## 8-HETE

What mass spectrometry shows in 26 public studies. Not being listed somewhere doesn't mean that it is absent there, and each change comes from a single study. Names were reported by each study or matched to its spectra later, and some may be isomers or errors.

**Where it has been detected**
blood plasma (Homo sapiens) [9 studies]
blood serum (Mus musculus) [3 studies]
blood plasma (Mus musculus) [2 studies]
corpus luteum (Bos taurus) [1 study]
umbilical cord blood plasma (Homo sapiens) [1 study]
liver (Homo sapiens) [1 study]
colon mucosa (Homo sapiens) [1 study]
bronchoalveolar lavage fluid (Macaca mulatta) [1 study]
blood plasma (Macaca mulatta) [1 study]
left lung (Macaca mulatta) [1 study]
right lung (Macaca mulatta) [1 study]
trachea (Macaca mulatta) [1 study]
heart (Mus musculus) [1 study]
adipose tissue (Mus musculus) [1 study]
C10 cells (Mus musculus) [1 study]
lung (Mus musculus) [1 study]
liver (Mus musculus) [1 study]
spleen (Mus musculus) [1 study]
blood plasma (Ovis aries) [1 study]
adipose tissue (Ovis aries) [1 study]
colon (Rattus norvegicus) [1 study]
blood plasma (Rattus norvegicus) [1 study]

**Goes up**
coconut oil high-fat diet vs chow diet — blood plasma of male C57BL/6N mice fed for 24 weeks — 2.7-fold (n=4)
high cholesterol/high fat diet vs normal diet, both wild type — thioglycollate-elicited peritoneal macrophages of male mice — 3.2-fold (n=9)

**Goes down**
EPA-FFA vs control diet — blood plasma of male F344 Pirc rats — 2.5-fold (n=7)
high-dose TP-252 vs control diet — blood plasma of male F344 Pirc rats — 3-fold (n=7)
high-dose TP-252 plus naproxen vs control diet — blood plasma of male F344 Pirc rats — 4.2-fold (n=7)
EPA-FFA vs control diet — tumor-adjacent normal colon of male F344 Pirc rats — 5.2-fold (n=7)
low-dose TP-252 vs control diet — tumor-adjacent normal colon of male F344 Pirc rats — 3.7-fold (n=7)
high-dose TP-252 vs control diet — tumor-adjacent normal colon of male F344 Pirc rats — 3.5-fold (n=7)
high-dose TP-252 plus naproxen vs control diet — tumor-adjacent normal colon of male F344 Pirc rats — 5.3-fold (n=7)
Ldlr knockout vs wild type, both on high cholesterol/high fat diet — thioglycollate-elicited peritoneal macrophages of male mice — 2.5-fold (n=9)